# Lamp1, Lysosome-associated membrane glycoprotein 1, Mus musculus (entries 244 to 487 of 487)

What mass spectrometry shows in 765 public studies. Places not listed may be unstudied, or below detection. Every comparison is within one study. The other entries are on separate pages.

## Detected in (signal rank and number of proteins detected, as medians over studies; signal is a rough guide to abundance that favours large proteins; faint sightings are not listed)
- CD4+ T cells  #2100 of 7100 (7 studies, 1400 to 2800)
- ventral tegmental area  #1400 of 3200 (1 study)
- rectus femoris muscle  #1300 of 2700 (1 study)
- prostate  #1400 of 3100 (2 studies, 1200 to 1700)
- ileum  #1600 of 3800 (2 studies, 1100 to 2100)
- hypothalamus  #2000 of 6200 (6 studies, 1200 to 3700)
- glomeruli  #2600 of 9700 (1 study)
- T-cell blasts  #1700 of 4100 (1 study)
- brain  #2000 of 5900 (31 studies, middle half 1500 to 2900)
- neural retina  #2100 of 6200 (2 studies, 1600 to 2600)
- back skin  #1600 of 3600 (1 study)
- marginal zone B cells  #1900 of 4900 (1 study)
- splenic marginal zone B cells  #1900 of 4900 (1 study)
- diaphragm  #2100 of 6100 (1 study)
- posterior presomitic mesoderm  #2300 of 7400 (1 study)
- lung tumor  #2000 of 5000 (2 studies, 1300 to 2600)
- muscle  #1700 of 3500 (2 studies, 1600 to 1800)
- CD8+ T cells  #2300 of 6700 (11 studies, middle half 1900 to 2500)
- spermatogonia  #2200 of 5900 (2 studies, 1700 to 2800)
- lens  #1600 of 3100 (2 studies, 1500 to 1800)
- naive CD8+ T cells  #2000 of 4700 (2 studies, 1400 to 2600)
- pancreatic cancer organoids  #2100 of 5100 (1 study)
- alveolar type 2 cells  #1800 of 3700 (1 study)
- tibialis anterior muscle  #1600 of 3000 (1 study)
- hippocampus  #2100 of 5000 (28 studies, middle half 1700 to 2600)
- triceps brachii muscle  #1300 of 2000 (1 study)
- quadriceps muscle  #1700 of 3100 (3 studies, 1300 to 1900)
- hippocampal CA pyramidal cell layer  #1800 of 3800 (1 study)
- distal colon  #2300 of 6000 (1 study)
- mixed forebrain culture  #1800 of 3300 (1 study)
- CGR8 cells  #2400 of 6000 (1 study)
- anterior presomitic mesoderm  #2700 of 7500 (1 study)
- preMegE bone marrow progenitors  #2000 of 4200 (1 study)
- cerebral cortex  #2500 of 6300 (11 studies, middle half 1900 to 3300)
- naive CD4+ T cells  #1800 of 3100 (1 study)
- colon (Mus musculus with Citrobacter rodentium)  #2200 of 4700 (1 study)
- B cells  #2600 of 6000 (3 studies, 1300 to 4500)
- dentate gyrus granule cell layer  #2000 of 3700 (1 study)
- thalamus  #3100 of 8800 (1 study)
- tendon  #1600 of 2300 (1 study)
- muscle satellite cells  #1700 of 2700 (1 study)
- peripheral nerve  #1800 of 2900 (1 study)
- aortic root  #1700 of 2400 (1 study)
- cytotoxic T cells  #2700 of 6600 (5 studies, 2100 to 3200)
- colon epithelium (Mus musculus with Citrobacter rodentium)  #2700 of 6300 (1 study)
- proximal colon  #2600 of 5900 (1 study)
- corpus callosum  #2400 of 5100 (2 studies, 1300 to 3600)
- somites  #3000 of 7500 (1 study)
- midbrain  #2500 of 5100 (1 study)
- neocortex  #2600 of 5100 (1 study)
- cortical neurons (Mus musculus with West Nile virus)  #2500 of 4800 (1 study)
- striatum  #2800 of 6100 (6 studies, 1500 to 4600)
- prefrontal cortex  #2700 of 5600 (4 studies, 2300 to 3500)
- forepaw  #2100 of 3500 (1 study)
- spleen B cells  #2800 of 5900 (2 studies)
- embryo head  #3200 of 7400 (1 study)
- spleen T cells  #2200 of 3300 (1 study)
- activated splenocytes  #2700 of 5000 (1 study)
- cultured hippocampal neurons  #2600 of 4400 (1 study)
- lung fibroblasts  #3300 of 7100 (1 study)
- mammary xenograft tumor (Homo sapiens with Mus musculus)  #3500 of 8100 (1 study)
- embryonic cerebral cortex  #3100 of 6200 (2 studies, 3000 to 3200)
- lung adenocarcinoma cells  #3000 of 5500 (1 study)
- Th2 cells  #3400 of 7200 (2 studies, 3400 to 3500)
- MH22a cells  #3200 of 6300 (1 study)
- E0771 cells  #3200 of 6000 (1 study)
- preCFU-E bone marrow progenitors  #2800 of 4400 (1 study)
- lymph node T cells  #3500 of 7000 (1 study)
- B16-F10 cells  #3700 of 7400 (1 study)
- nucleus accumbens  #3700 of 5400 (1 study)

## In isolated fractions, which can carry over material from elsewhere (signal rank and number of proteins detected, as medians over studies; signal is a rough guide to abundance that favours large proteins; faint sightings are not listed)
- bone marrow-derived macrophages, phagosomes  #39 of 2100 (1 study)
- E0771 LM2 cells, plasma membrane  #65 of 3300 (1 study)
- hepatic stellate cells, membranes  #70 of 3900 (1 study)
- embryonic fibroblasts, cell surface  #32 of 570 (1 study)
- small intestinal epithelial cells, membranes  #140 of 6400 (1 study)
- B16-F1 cells, extracellular vesicles  #65 of 1500 (1 study)
- RAW264.7 cells, phagosomes  #97 of 2800 (1 study)
- bone marrow, membranes  #170 of 8500 (1 study)
- mesothelial cells, membranes  #170 of 6000 (1 study)
- brain endothelial cells, extracellular vesicles  #170 of 4900 (1 study)
- pancreatic cancer cells, cell surface  #73 of 590 (1 study)
- B16-F10 cells, extracellular vesicles  #110 of 1400 (2 studies, 100 to 130)
- C2C12 cells, cytoplasm  #250 of 6900 (1 study)
- B16-F1R2 cells, extracellular vesicles  #140 of 1500 (1 study)
- RAW264.7 cells, extracellular vesicles  #110 of 930 (1 study)
- dental epithelium, nucleus  #170 of 2000 (1 study)
- embryonic stem cells, cell surface  #120 of 1000 (1 study)
- gonadal white adipocytes, culture medium  #340 of 6900 (1 study)
- blood serum, glycoprotein enrichment  #100 of 600 (1 study)
- adipocytes, extracellular vesicles  #180 of 1800 (1 study)
- RAW264.7 cells, exosomes  #130 of 790 (1 study)
- bone marrow-derived dendritic cells, phagosomes  #220 of 2300 (1 study)
- GT1-7 cells, light organelle pellet  #290 of 3500 (1 study)
- retina photoreceptor segments, photoreceptor segments  #270 of 3000 (1 study)
- retina outer nuclear layer, outer nuclear layer  #310 of 3200 (1 study)
- brain microvessels, microvascular fragments  #560 of 9100 (1 study)
- M1 myeloid leukemia cells, cell surface  #170 of 800 (1 study)
- Melan-A cells, extracellular vesicles  #180 of 830 (1 study)
- dental epithelium, cytoplasm  #180 of 790 (1 study)
- brain, extracellular vesicles  #320 of 2100 (3 studies, 190 to 530)
- tail tendon, soluble fraction  #350 of 2600 (1 study)
- embryonic fibroblasts, membranes  #430 of 3700 (1 study)
- brain, RNA-bound proteins (XRNAX)  #200 of 670 (1 study)
- primary myoblasts, cytoplasm  #510 of 3800 (1 study)
- inferior colliculus, synaptosome-enriched P2 fraction  #580 of 4700 (1 study)
- MC3T3-E1 cells, matrix vesicles  #340 of 1600 (1 study)
- brown adipocytes, mitochondria  #480 of 3200 (1 study)
- T-cell blasts, exosomes  #480 of 3100 (1 study)
- heart, membranes  #450 of 2700 (1 study)
- 3T3-J2 fibroblasts, culture medium  #320 of 1100 (1 study)
- J774 macrophages, light membranes  #540 of 3100 (1 study)
- small intestinal epithelial cells, cytosol  #690 of 4900 (1 study)
- splenic dendritic cells, intracellular compartment  #380 of 1500 (1 study)
- embryonic fibroblasts, chromatin gradient fraction 4  #450 of 1900 (1 study)
- lung, soluble fraction  #470 of 1900 (1 study)
- kidney tubular epithelial cells, mitochondria  #400 of 1400 (1 study)
- liver, membranes  #640 of 3500 (1 study)
- hippocampus, autophagic vesicles  #490 of 1800 (1 study)
- heart, mitochondria  #630 of 3000 (1 study)
- 9091 pancreatic cancer cells, culture medium  #600 of 2700 (1 study)
- liver, mitochondria  #600 of 2700 (1 study)
- MH-S cells, extracellular vesicles  #760 of 4300 (1 study)
- cancer-associated fibroblasts, culture medium  #700 of 3400 (1 study)
- cortical neuron soma, soma  #930 of 5800 (1 study)
- T-cell blasts, T-cell immunological synaptosomes  #710 of 3300 (1 study)
- skeletal muscle, soluble fraction  #680 of 3100 (1 study)
- cortical cultures, culture medium (Mus musculus with Human alphaherpesvirus 1)  #750 of 2600 (1 study)
- bone marrow neutrophils, neutrophil extracellular traps (Mus musculus with SFTS virus)  #960 of 4200 (1 study)
- hippocampus, synaptosomes  #1100 of 5600 (2 studies, 680 to 1500)
- heart left ventricle, soluble fraction  #1100 of 5500 (1 study)
- astrocytes, culture medium  #960 of 3400 (1 study)
- dermal microvascular endothelial cells, extracellular vesicles  #990 of 3300 (1 study)
- liver, cytoplasm  #1500 of 6600 (1 study)
- C2C12 cells, nucleus  #1400 of 5800 (1 study)
- bone marrow neutrophils, neutrophil extracellular traps  #1300 of 4600 (1 study)
- cortical neuron neurites, neurites  #1300 of 4500 (1 study)
- cerebral cortex, synaptosomes  #1800 of 8100 (1 study)
- bone marrow, cytoplasm  #1900 of 7300 (1 study)
- striatum, synaptosomes  #2300 of 7800 (1 study)

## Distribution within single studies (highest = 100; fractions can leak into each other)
- liver 100, kidney 78, brain 49
- lung 100, kidney 24, spleen 12, thymus 6
- cultured microglia 100, BV-2 cells 39, microglia 27
- kidney 100, liver 61, brain 52
- spleen 100, bone marrow 91, subcutaneous white adipose tissue 80, gonadal adipose tissue 67, down to large intestine 23
- fractions of 4T1 cells: motile vesicles 100, 2800 g pellet 15, blebbisomes 12, small extracellular vesicles 8, down to large extracellular vesicles 5

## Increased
- trametinib plus nintedanib (7 days) vs untreated, in secreted proteins in concentrated culture supernatant of mouse 9091 pancreatic cancer cells: 3.2-fold (n=3)
- Myc knockout vs control, in splenic follicular B cells from mice, sorted and activated in culture with anti-IgM and IL-4 for 24 h: 1.8-fold (n=3)
- high-fat diet vs normal chow diet, in aorta arch of adult male Ldlr-/- mice: 2.1-fold (n=5)
- angiotensin II infusion vs saline, in aorta segments of adult male Apoe-/- mice: 1.7-fold (n=48)
- high-fat diet vs regular chow diet, 6 months, in aorta of Ldlr-deficient mice: 7.7-fold (n=4)
- Compound 27 Elovl1 inhibitor (5 days) vs vehicle, in cytoplasmic fraction of bone marrow cells from INR leukemic mice co-cultured with bone marrow endothelial cells: 2.7-fold (n=3)
- Compound 27 Elovl1 inhibitor (7 days) vs vehicle, in membrane fraction of bone marrow cells from INR leukemic mice co-cultured with bone marrow endothelial cells: 2.4-fold (n=3)
- Fa2h knockout vs wild type, at 13 months of age, in myelin purified from brains of mice: 1.4-fold (n=3)
- repetitive mild closed head injury with vehicle vs naive uninjured, in brain of adult male C57BL/6 mice: 1.9-fold (n=4)
- mannose receptor knockout vs wild type, unchallenged, in bronchoalveolar lavage fluid of mice: 4-fold
- cold (6 °C) for 3 days vs thermoneutrality (30 °C), in crude mitochondrial fraction from brown adipose tissue of adult mice: 1.6-fold (n=3)
- cold (6 °C) for 7 days vs thermoneutrality (30 °C), in crude mitochondrial fraction from brown adipose tissue of adult mice: 1.7-fold (n=3)
- high-fat diet vs normal chow diet, in interscapular brown adipose tissue of mice: 1.5-fold (n=4)
- sorafenib vs DMSO, in C2C12 mouse myotubes: 1.7-fold (n=3)
- Ant2 knockout vs wild type, in CD8 T cells from spleen of mice: 1.6-fold (n=5)
- pexidartinib (PLX3397) microglia depletion vs untreated control, in cerebrospinal fluid of 3-month-old C57BL/6J mice: 2.4-fold (n=9)
- epithelial Dhps deletion vs floxed control, both infected with Citrobacter rodentium, in isolated colonic epithelial cells of mice: 1.6-fold (n=3)
- lysolecithin lesion at 7 dpi vs no injection, in corpus callosum of mice: 2.5-fold (n=4)
- lysolecithin lesion at 14 dpi vs no injection, in corpus callosum of mice: 2.1-fold (n=5)
- CYLD-deficient vs wild-type, day 3 of reprogramming, in mouse embryonic fibroblasts and early iPSC colonies during reprogramming with Yamanaka factors: 3.2-fold (n=3)
- Elp3 knockout vs control, both with 50 nM rapamycin, in mouse EPP2 pancreatic cancer cells with doxycycline-induced Cas9: 1.8-fold (n=5)
- 50 nM rapamycin (40 h) vs DMSO in Ctu1 knockout cells, in mouse EPP2 pancreatic cancer cells with doxycycline-induced Cas9: 1.5-fold (n=5)
- 50 nM rapamycin (40 h) vs DMSO in Elp3 knockout cells, in mouse EPP2 pancreatic cancer cells with doxycycline-induced Cas9: 1.6-fold (n=5)
- 48 h vs 0 h, in mouse embryonic stem cell-derived gastruloids: 1.6-fold (n=3)
- 72 h vs 0 h, in mouse embryonic stem cell-derived gastruloids: 1.7-fold (n=3)
- 120 h vs 0 h, in mouse embryonic stem cell-derived gastruloids: 1.6-fold (n=3)
- Bud23 knockout (Mck-Cre) vs Cre-negative littermate control, in hearts of 26-day-old Bud23 fl/fl mice: 1.6-fold (n=3)
- heterozygous Chchd10 mutant knock-in vs wild type, in heart tissue of mice: 1.6-fold (n=4)
- Tg-SwDI vs wild type, both placebo treated, in hippocampus of female mice: 1.4-fold (n=4)
- day 4 neutrophils vs day 0 progenitors, control cells, in neutrophils differentiated from mouse Hoxb8 cells for 4 days vs mouse Hoxb8 cell-derived progenitors, before differentiation: 5.1-fold (n=3)
- LPS (6 h) vs untreated, in immortalized mouse macrophages (wild type): 2.1-fold (n=3)
- LPS (24 h) vs untreated, in MARCKS knockout cells, in immortalized mouse macrophages with CRISPR MARCKS knockout: 1.5-fold (n=3)
- Coxiella burnetii infection vs uninfected, in extracellular vesicles from J774 mouse macrophage cultures: 2-fold
- unilateral ureteral obstruction vs sham operation, in kidney of adult mice: 1.6-fold (n=5)
- K6W-Ub transgenic vs wild type, at postnatal day 1, in whole lenses of postnatal day 1 C57BL/6J mice: 1.3-fold (n=3)
- hepatocyte Tsc1 knockout with RagA GTP vs wild type, in livers of adult female mice after 24 h fasting: 1.4-fold (n=4)
- Western diet with sugar water vs low-fat control diet, in liver of adult male B6129SF1/J mice: 5.5-fold (n=10)
- high-fat diet with ethanol in drinking water vs untreated, in peptidisc membrane protein library from liver of mice: 10-fold (n=3)
- liver-specific Lonp1 knockout vs wild type, in liver of mice: 1.8-fold (n=3)
- fast food-mimicking diet vs low-fat diet, both at 22 °C for 24 weeks, in liver of adult male mice: 1.7-fold (n=6)
- bleomycin vs saline, in Vcan heterozygous mice, in lung tissue of mice: 1.6-fold (n=3)
- 450 mOsm/l medium vs 350 mOsm/l control, both at 37 °C, in quiescent primary lung fibroblasts from mice, grown to confluence in culture: 1.5-fold (n=2)
- IgE and IL-4 vs untreated, in cultured primary mouse mast cells: 1.8-fold (n=4)
- day 21 vs day 7 of osteogenic differentiation, in matrix vesicles isolated from extracellular matrix of MC3T3-E1 mouse osteoblast cultures: 2.3-fold (n=3)
- osmotic stress (sucrose 450 mosm/L, 24 h) vs control medium, both mock transfected, in mouse embryonic fibroblast (MEF) cells: 1.9-fold (n=5)
- osmotic stress (sucrose 450 mosm/L, 24 h) vs control medium, both Bpgm knockdown, in mouse embryonic fibroblast (MEF) cells: 2.2-fold (n=5)
- Cln3Δex7/8 homozygous vs control, at 3 months of age, in acutely isolated (CD11b MACS) microglia from mice: 1.6-fold (n=5)
- Cln3Δex7/8 homozygous vs control, at 12 months of age, in acutely isolated (CD11b MACS) microglia from mice: 2.2-fold (n=4)
- Mettl9 knockout vs wild type, in neural stem cells differentiated in culture from mouse E14 embryonic stem cells: 1.8-fold (n=3)
- cycloheximide vs control, in mouse NIH/3T3 fibroblasts: 1.7-fold (n=4)
- beta-cell Vps41 knockout vs floxed control, in pancreatic islets of female mice: 2.9-fold (n=3)
- Mycobacterium abscessus infection vs uninfected, in microvesicles isolated from culture medium of mouse RAW 264.7 macrophages: 1.7-fold (n=3)
- rd10 retinal degeneration vs wild type, in retinas of young adult C57BL/6J mice raised in the dark until P28 then in cyclic light: 1.7-fold (n=6)
- embryonic day 14.5 vs embryonic day 12.5, in laser-capture microdissected tail tendon bundles of C57BL/6 mouse embryos: 5.6-fold (n=3)
- oim/oim vs wild type, C57BL/6J background, in tail tendon of 18-week-old female C57BL/6J mice, high-salt and SDS extract fraction: 1.8-fold (n=3)

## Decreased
- low-quality vs standard-quality feeder layer, medium at 6 h, in conditioned medium of lethally irradiated mouse 3T3-J2 fibroblast feeder cells: 2.8-fold (n=3)
- GATA-2 -77 enhancer mutant vs wild type, in FACS-sorted blood progenitor cells from mice: 1.8-fold (n=3)
- LPS (48 h) vs unchallenged, mannose receptor knockout mice, in bronchoalveolar lavage fluid of mice: 4.1-fold
- CD3/CD28 stimulation for 48 h vs not stimulated, Foxk1 knockout, in CD8+ T cells from wild-type mice: 1.9-fold (n=4)
- 48 h of epiblast-like cell induction vs untreated, in mouse embryonic stem cells (E14TG2a) differentiated towards epiblast-like cells: 1.5-fold (n=4)
- 72 h of epiblast-like cell induction vs untreated, in mouse embryonic stem cells (E14TG2a) differentiated towards epiblast-like cells: 1.6-fold (n=4)
- DEN-induced tumor vs saline-treated liver, in mitochondria isolated from liver of adult C3H/HeJ mice: 2.1-fold (n=8)
- Ndufs4 knockout vs non-targeting control, in allograft tumors of mouse melanoma cells grown in C57BL/6 mice: 1.4-fold (n=4)
- monocytic MDSC vs TAM, in purified monocytic myeloid-derived suppressor cells differentiated ex vivo from bone marrow of C57BL/6 mice vs ex vivo differentiated bone marrow-derived myeloid cells of C57BL/6 mice cultured in B16F0-MCSF conditioned medium: 2.1-fold (n=3)
- 24 h 2D culture of primary hepatocytes vs whole liver, in primary hepatocytes isolated from liver of adult male C57BL/6NTac mice and 2D-cultured vs liver of adult male C57BL/6NTac mice: 1.8-fold (n=8)
- old vs young, in back skin of mice: 1.8-fold (n=4)
- smooth muscle-specific LRP1 knockout vs wild type, in superior mesenteric artery of 14-week-old mice: 1.7-fold (n=4)

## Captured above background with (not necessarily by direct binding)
- FZD4-BioID pull-down vs GFP-BioID pull-down, in streptavidin pull-downs of V5-FZD4-BioID from mouse bEnd.3 brain endothelial cells vs streptavidin pull-downs of GFP-BioID from mouse bEnd.3 brain endothelial cells: 2.6-fold (n=2)
- TurboID-expressing cells vs untransduced cells, both with biotin and PBS, in streptavidin pull-downs of biotinylated proteins from BV-2 mouse microglia expressing TurboID alone vs streptavidin pull-downs of biotinylated proteins from untransduced BV-2 mouse microglia: quantified only in TurboID PBS (n=3)
- AP-2α pull-down vs control IgG, in anti-AP-2α pull-downs from embryonic mouse telencephalon (cortex) lysates vs anti-IgG pull-downs from embryonic mouse telencephalon (cortex) lysates: quantified only in AP-2α pull-down (n=5)
- LysoTag lysosome IP vs mock IP, wild-type VPS35, in anti-HA pull-downs from immortalized mouse embryonic fibroblasts: 24-fold (n=6)
- LysoTag lysosome IP vs mock IP, VPS35 D620N, in anti-HA pull-downs from immortalized mouse embryonic fibroblasts: 26-fold (n=6)
- LysoTag lysosome IP vs mock IP, in anti-HA pull-downs from homozygous VPS35 D620N knock-in mouse embryonic fibroblasts: 18-fold (n=6)
- with biotin-phenol vs without biotin-phenol, wild-type TBK1, in streptavidin pull-downs of protease-protected autophagosome content from APEX2-LC3B-expressing mouse embryonic fibroblasts: quantified only in wild type (n=4, technical repeats)
- TMEM192-3xHA Lyso-IP vs TMEM192-2xFlag control IP, in lysosomal immunoprecipitates from doxycycline-inducible Cas9 mouse embryonic fibroblasts expressing TMEM192 tags: 4.5-fold (n=4)
- HRP-coated bead phagosome labeling vs BSA-coated bead (no HRP) control, in phagosome lumen proximity-labeling pull-downs from immortalized mouse bone marrow-derived macrophages: 11-fold (n=3)
- LysoTag (L+) lysosome IP vs control (L-) IP, in lysosome immunoprecipitates from liver of adult mice: 67-fold (n=3)
- TMEM192-3xHA anti-HA LysoIP vs untagged background, cells without human APOE, in anti-HA lysosome immunoprecipitates from mouse Neuro-2a neuroblastoma cells: 27-fold (n=3)
- TMEM192-3xHA anti-HA LysoIP vs untagged background, cells expressing human APOE3, in anti-HA lysosome immunoprecipitates from mouse Neuro-2a neuroblastoma cells: 28-fold (n=3)
- TMEM192-3xHA anti-HA LysoIP vs untagged background, cells expressing human APOE4, in anti-HA lysosome immunoprecipitates from mouse Neuro-2a neuroblastoma cells: 32-fold (n=3)
- BIN1 isoform 1-TurboID vs cytosolic TurboID proximity labeling, in streptavidin pull-downs of TurboID-biotinylated proteins from mouse N2a neuroblastoma cells stably expressing TurboID, labelled with 50 µM biotin for 30 min: 3.2-fold (n=3)

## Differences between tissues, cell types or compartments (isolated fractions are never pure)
- big EVs vs small EVs, in Mus musculus 4T1 cells: 11-fold lower (n=3)
- MoVes vs small EVs, in extracellular vesicles from mouse 4T1 breast cancer cells: 14-fold higher (n=3)
- MoVes vs large EVs, in extracellular vesicles from mouse 4T1 breast cancer cells: 18-fold higher (n=3)
- brain capillary fraction vs whole brain lysate, in Mus musculus: 2.8-fold higher (n=4)
- isolated brain endothelial cells vs full brain tissue, in Mus musculus: 1.8-fold higher (n=4)
- kidney vs brain, in Mus musculus: 1.6-fold higher (n=2)
- kidney vs brain, in Mus musculus: 1.9-fold higher (n=2)
- left atrium vs left ventricle, in heart tissue of mice: 1.9-fold higher (n=3)
- liver vs brain, in Mus musculus: 2.1-fold higher (n=2)
- lung vs kidney, in Mus musculus: 3.7-fold higher (n=3)
- lung vs liver, in Mus musculus membranes: 8.1-fold higher (n=3)
- sorted mast cells vs total peritoneal exudate cells, in Mus musculus: 4.1-fold higher (n=6)
- epithelial cell-enriched fraction vs whole jejunum tissue, in Mus musculus: 1.7-fold higher (n=9)
- TIS vs parental cell lysate, in Mus musculus T-cell blasts: 6-fold higher (n=3)
- exosomes vs parental cell lysate, in Mus musculus T-cell blasts: 11-fold higher (n=3)
- TIS vs parental cell lysate, in Mus musculus T-cell blasts: 14-fold higher (n=3)
- exosomes vs parental cell lysate, in Mus musculus T-cell blasts: 2.3-fold higher (n=3)
- thymus vs spleen, in Mus musculus: 2.2-fold lower (n=3)